Liver proteome changes in mice fed a high-fat diet versus chow

Adult male C57BL/6J mice were fed either a high-fat diet or standard chow for 16 weeks, and their livers were compared by label-free proteomics after an overnight fast. Long-term high-fat feeding causes fat to build up in the liver, a model of non-alcoholic fatty liver disease.

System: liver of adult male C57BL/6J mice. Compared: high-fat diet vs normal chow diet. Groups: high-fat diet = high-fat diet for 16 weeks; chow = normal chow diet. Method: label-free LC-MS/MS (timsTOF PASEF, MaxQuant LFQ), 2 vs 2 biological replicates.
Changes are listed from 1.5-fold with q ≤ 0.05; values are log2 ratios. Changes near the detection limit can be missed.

Of 3144 proteins tested, 78 were higher and 90 lower in “high-fat diet” than in “chow”.

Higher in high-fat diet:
symbol,protein id,protein name,log2 fold change,same direction in
Mup17,B5X0G2,Major urinary protein 17,+3.3,2/2
Fdft1,P53798,Squalene synthase,+2.1,2/2
Apoa4,P06728,Apolipoprotein A-IV,+1.8,2/2
Cyp8b1,O88962,7-alpha-hydroxycholest-4-en-3-one 12-alpha-hydroxylase,+1.6,2/2
Paqr9,Q6TCG2,Membrane progesterone receptor epsilon,+1.6,2/2
Cyp7a1,Q64505,Cytochrome P450 7A1,+1.6,2/2
Plin2,P43883,Perilipin-2,+1.5,2/2
H1-5,P43276,Histone H1.5,+1.4,2/2
Hmgcs1,Q8JZK9,"Hydroxymethylglutaryl-CoA synthase, cytoplasmic",+1.3,2/2
Znf22,Q9ERU3,Zinc finger protein 22,+1.3,2/2
Mup18/Mup6/Mup11,A2BIM8,Major urinary protein 18,+1.3,2/2
Cyp4a10,O88833,Cytochrome P450 4A10,+1.2,2/2
Msmo1,Q9CRA4,Methylsterol monooxygenase 1,+1.2,2/2
Tapbp,Q9R233,Tapasin,+1.2,2/2
Psmb10,O35955,Proteasome subunit beta type-10,+1.2,2/2
Rpl19,P84099,Large ribosomal subunit protein eL19,+1.1,2/2
Fads2,Q9Z0R9,Acyl-CoA 6-desaturase,+1.1,2/2
Slc35a3,Q8R1T4,UDP-N-acetylglucosamine transporter,+1.1,2/2
Elovl2,Q9JLJ4,Very long chain fatty acid elongase 2,+1.1,2/2
Ighm,P01872,Immunoglobulin heavy constant mu,+1.0,2/2
Baz1b,Q9Z277,Tyrosine-protein kinase BAZ1B,+1.0,2/2
Cyp7b1,Q60991,Cytochrome P450 7B1,+1.0,2/2
Tap2,P36371,Antigen peptide transporter 2,+1.0,2/2
Sqle,P52019,Squalene monooxygenase,+1.0,2/2
Hp,Q61646,Haptoglobin,+1.0,2/2
H1-0,P10922,Histone H1.0,+1.0,2/2
Isg15,Q64339,Ubiquitin-like protein ISG15,+0.9,2/2
Rpl8,P62918,Large ribosomal subunit protein uL2,+0.9,2/2
Pigr,O70570,Polymeric immunoglobulin receptor,+0.9,2/2
Sdr42e1,Q9D665,Short-chain dehydrogenase/reductase family 42E member 1,+0.9,2/2
Cyp2e1,Q05421,Cytochrome P450 2E1,+0.9,2/2
Oasl1,Q8VI94,2'-5'-oligoadenylate synthase-like protein 1,+0.9,2/2
Tmem120a,Q8C1E7,Transmembrane protein 120A,+0.9,2/2
H1-2,P15864,Histone H1.2,+0.8,2/2
Rpl6,P47911,Large ribosomal subunit protein eL6,+0.8,2/2
Cd36,Q08857,Platelet glycoprotein 4,+0.8,2/2
Bhmt,O35490,Betaine--homocysteine S-methyltransferase 1,+0.8,2/2
Slco2b1,Q8BXB6,Solute carrier organic anion transporter family member 2B1,+0.8,2/2
Ugt3a1,Q3UP75,UDP-glucuronosyltransferase 3A1,+0.8,2/2
Rpl35,Q6ZWV7,Large ribosomal subunit protein uL29,+0.8,2/2
Pdk2,Q9JK42,"[Pyruvate dehydrogenase (acetyl-transferring)] kinase isozyme 2, mitochondrial",+0.8,2/2
Slco1a1,Q9QXZ6,Solute carrier organic anion transporter family member 1A1,+0.8,2/2
Hsd17b7,O88736,3-keto-steroid reductase/17-beta-hydroxysteroid dehydrogenase 7,+0.8,2/2
Abcb8,Q9CXJ4,Mitochondrial potassium channel ATP-binding subunit,+0.8,2/2
H1-1,P43275,Histone H1.1,+0.8,2/2
Rpl36a,P83882,Large ribosomal subunit protein eL42,+0.8,2/2
Scp2,P32020,Sterol carrier protein 2,+0.7,2/2
Rpl7a,P12970,Large ribosomal subunit protein eL8,+0.7,2/2
Zw10,O54692,Centromere/kinetochore protein zw10 homolog,+0.7,2/2
H2-D1,P01899,"H-2 class I histocompatibility antigen, D-B alpha chain",+0.7,2/2
Hp1bp3,Q3TEA8,Heterochromatin protein 1-binding protein 3,+0.7,2/2
Mmgt1,Q8K273,ER membrane protein complex subunit 5,+0.7,2/2
Rpl7,P14148,Large ribosomal subunit protein uL30,+0.7,2/2
Mgll,O35678,Monoglyceride lipase,+0.7,2/2
Rpl18,P35980,Large ribosomal subunit protein eL18,+0.7,2/2
Cpt1a,P97742,"Carnitine O-palmitoyltransferase 1, liver isoform",+0.7,2/2
Plin5,Q8BVZ1,Perilipin-5,+0.7,2/2
Btf3,Q64152,Transcription factor BTF3,+0.7,2/2
Stat1,P42225,Signal transducer and activator of transcription 1,+0.7,2/2
Rpl28,P41105,Large ribosomal subunit protein eL28,+0.7,2/2
Cog7,Q3UM29,Conserved oligomeric Golgi complex subunit 7,+0.7,2/2
Snap47,Q8R570,Synaptosomal-associated protein 47,+0.7,2/2
Mtdh,Q80WJ7,Protein LYRIC,+0.7,2/2
Cyp2c40,P56657,Cytochrome P450 2C40,+0.7,2/2
H2-K1,P01901,"H-2 class I histocompatibility antigen, K-B alpha chain",+0.6,2/2
Slc27a2,O35488,Long-chain fatty acid transport protein 2,+0.6,2/2
Sra1,Q80VJ2,Steroid receptor RNA activator 1,+0.6,2/2
Atl2,Q6PA06,Atlastin-2,+0.6,2/2
Lrrc59,Q922Q8,Leucine-rich repeat-containing protein 59,+0.6,2/2
Cdv3,Q4VAA2,Protein CDV3,+0.6,2/2
Cdkn2aip,Q8BI72,CDKN2A-interacting protein,+0.6,2/2
Pgm3,Q9CYR6,Phosphoacetylglucosamine mutase,+0.6,2/2
Serpina3k,P07759,Serine protease inhibitor A3K,+0.6,2/2
Slc6a12,P31651,Sodium- and chloride-dependent betaine transporter,+0.6,2/2
Lgals8,Q9JL15,Galectin-8,+0.6,2/2
Slc25a45,Q8CFJ7,Solute carrier family 25 member 45,+0.6,2/2
Dhcr24,Q8VCH6,Delta(24)-sterol reductase,+0.6,2/2
Rpl4,Q9D8E6,Large ribosomal subunit protein uL4,+0.6,2/2

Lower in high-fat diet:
gene,accession,protein name,log2 fold change,same direction in
P01878,P01878,Ig alpha chain C region,-2.9,2/2
Gstm3,P19639,Glutathione S-transferase Mu 3,-2.4,2/2
Hsd17b6,Q9R092,17-beta-hydroxysteroid dehydrogenase type 6,-2.3,2/2
Cyp3a11,Q64459,Cytochrome P450 3A11,-2.3,2/2
Slc7a2,P18581,Cationic amino acid transporter 2,-2.2,2/2
Arsb,P50429,Arylsulfatase B,-2.0,2/2
Rpl35a,O55142,Large ribosomal subunit protein eL33,-1.9,2/2
Ugt1a9,Q62452,UDP-glucuronosyltransferase 1A9,-1.9,2/2
Csad,Q9DBE0,Cysteine sulfinic acid decarboxylase,-1.9,2/2
Naga,Q9QWR8,Alpha-N-acetylgalactosaminidase,-1.8,2/2
Etnppl,Q8BWU8,Ethanolamine-phosphate phospho-lyase,-1.8,2/2
Tat,Q8QZR1,Tyrosine aminotransferase,-1.7,2/2
Gstp1,P19157,Glutathione S-transferase P 1,-1.6,2/2
Scpep1,Q920A5,Retinoid-inducible serine carboxypeptidase,-1.5,2/2
Cyp2c29,Q64458,Cytochrome P450 2C29,-1.5,2/2
Prcp,Q7TMR0,Lysosomal Pro-X carboxypeptidase,-1.5,2/2
Gstm1,P10649,Glutathione S-transferase Mu 1,-1.5,2/2
Man2b2,O54782,Epididymis-specific alpha-mannosidase,-1.4,2/2
Cyp2a5/Cyp2a4,P20852,Cytochrome P450 2A5,-1.4,2/2
Upb1,Q8VC97,Beta-ureidopropionase,-1.4,2/2
Ces2a,Q8QZR3,Pyrethroid hydrolase Ces2a,-1.4,2/2
Pld3,O35405,5'-3' exonuclease PLD3,-1.4,2/2
Glb1,P23780,Beta-galactosidase,-1.4,2/2
Siae,P70665,Sialate O-acetylesterase,-1.3,2/2
Manba,Q8K2I4,Beta-mannosidase,-1.3,2/2
Pir,Q9D711,Pirin,-1.3,2/2
Ppt2,O35448,Lysosomal thioesterase PPT2,-1.3,2/2
Gaa,P70699,Lysosomal alpha-glucosidase,-1.3,2/2
Cpq,Q9WVJ3,Carboxypeptidase Q,-1.2,2/2
Creg1,O88668,Protein CREG1,-1.2,2/2
Acot3,Q9QYR7,Acyl-coenzyme A thioesterase 3,-1.2,2/2
Ctsc,P97821,Dipeptidyl peptidase 1,-1.2,2/2
Plbd2,Q3TCN2,Putative phospholipase B-like 2,-1.1,2/2
Acp5,Q05117,Tartrate-resistant acid phosphatase type 5,-1.1,2/2
Slc38a4,Q8R1S9,Sodium-coupled neutral amino acid transporter 4,-1.1,2/2
Sqor,Q9R112,"Sulfide:quinone oxidoreductase, mitochondrial",-1.1,2/2
Epb41l5,Q8BGS1,Band 4.1-like protein 5,-1.1,2/2
Ctsa,P16675,Lysosomal protective protein,-1.1,2/2
Cbr1,P48758,Carbonyl reductase [NADPH] 1,-1.1,2/2
Abcc3,B2RX12,ATP-binding cassette sub-family C member 3,-1.1,2/2
Htatip2,Q9Z2G9,Protein HTATIP2,-1.1,2/2
Pck1,Q9Z2V4,"Phosphoenolpyruvate carboxykinase, cytosolic [GTP]",-1.1,2/2
Slc38a3,Q9DCP2,Sodium-coupled neutral amino acid transporter 3,-1.1,2/2
Man2b1,O09159,Lysosomal alpha-mannosidase,-1.0,2/2
Gusb,P12265,Beta-glucuronidase,-1.0,2/2
Cyp4a14,O35728,Cytochrome P450 4A14,-1.0,2/2
Eppk1,Q8R0W0,Epiplakin,-1.0,2/2
Ugdh,O70475,UDP-glucose 6-dehydrogenase,-0.9,2/2
Hal,P35492,Histidine ammonia-lyase,-0.9,2/2
Gstt2,Q61133,Glutathione S-transferase theta-2,-0.9,2/2
Ctsf,Q9R013,Cathepsin F,-0.9,2/2
Ephx1,Q9D379,Epoxide hydrolase 1,-0.9,2/2
Maoa,Q64133,Amine oxidase [flavin-containing] A,-0.9,2/2
Cpsf1,Q9EPU4,Cleavage and polyadenylation specificity factor subunit 1,-0.9,2/2
Dhtkd1,A2ATU0,2-oxoadipate dehydrogenase complex component E1,-0.9,2/2
Hspb1,P14602,Heat shock protein beta-1,-0.9,2/2
Nqo1,Q64669,NAD(P)H dehydrogenase [quinone] 1,-0.9,2/2
Dhodh,O35435,"Dihydroorotate dehydrogenase (quinone), mitochondrial",-0.9,2/2
Cyp39a1,Q9JKJ9,24-hydroxycholesterol 7-alpha-hydroxylase,-0.8,2/2
Ca14,Q9WVT6,Carbonic anhydrase 14,-0.8,2/2
Cyp2b9,P12790,Cytochrome P450 2B9,-0.8,2/2
Pygb,Q8CI94,"Glycogen phosphorylase, brain form",-0.8,2/2
Ctsh,P49935,Pro-cathepsin H,-0.8,2/2
Mup20,Q5FW60,Major urinary protein 20,-0.8,2/2
Adh4,Q9QYY9,All-trans-retinol dehydrogenase [NAD(+)] ADH4,-0.8,2/2
Gls2,Q571F8,"Glutaminase liver isoform, mitochondrial",-0.8,2/2
Apoa5,Q8C7G5,Apolipoprotein A-V,-0.7,2/2
Itga5,P11688,Integrin alpha-5,-0.7,2/2
Flot1,O08917,Flotillin-1,-0.7,2/2
Aox1,O54754,Aldehyde oxidase 1,-0.7,2/2
Enpep,P16406,Glutamyl aminopeptidase,-0.7,2/2
Ak4,Q9WUR9,"Adenylate kinase 4, mitochondrial",-0.7,2/2
Mvp,Q9EQK5,Major vault protein,-0.7,2/2
Vat1,Q62465,Synaptic vesicle membrane protein VAT-1 homolog,-0.7,2/2
Idh2,P54071,"Isocitrate dehydrogenase [NADP], mitochondrial",-0.7,2/2
Blvrb,Q923D2,Flavin reductase (NADPH),-0.7,2/2
Amdhd1,Q9DBA8,Probable imidazolonepropionase,-0.7,2/2
Acadsb,Q9DBL1,"Short/branched chain specific acyl-CoA dehydrogenase, mitochondrial",-0.7,2/2
Gstm6,O35660,Glutathione S-transferase Mu 6,-0.7,2/2
Dsg2,O55111,Desmoglein-2,-0.7,2/2
Ctsb,P10605,Cathepsin B,-0.6,2/2
Casp3,P70677,Caspase-3,-0.6,2/2
Cth,Q8VCN5,Cystathionine gamma-lyase,-0.6,2/2
Npc2,Q9Z0J0,NPC intracellular cholesterol transporter 2,-0.6,2/2
Tpp1,O89023,Tripeptidyl-peptidase 1,-0.6,2/2
G6pdx,Q00612,Glucose-6-phosphate 1-dehydrogenase X,-0.6,2/2
Adss1,P28650,Adenylosuccinate synthetase isozyme 1,-0.6,2/2
Pfkm,P47857,"ATP-dependent 6-phosphofructokinase, muscle type",-0.6,2/2
Ethe1,Q9DCM0,"Persulfide dioxygenase ETHE1, mitochondrial",-0.6,2/2
Sds,Q8VBT2,L-serine dehydratase/L-threonine deaminase,-0.6,2/2

With high-fat feeding, enzymes of cholesterol synthesis (Fdft1, Hmgcs1, Msmo1, Sqle) and bile acid synthesis (Cyp7a1, Cyp8b1, Cyp7b1) rise, together with the lipid-droplet protein Plin2, the fatty acid transporter Cd36 and Apoa4. Several lysosomal hydrolases (Naga, Glb1, Manba, Gaa, Ctsa, Prcp) fall, as do glutathione S-transferases (Gstm1, Gstm3, Gstp1) and Cyp3a11. Major urinary proteins such as Mup17 vary widely between individual male mice, so their large change should be read with caution.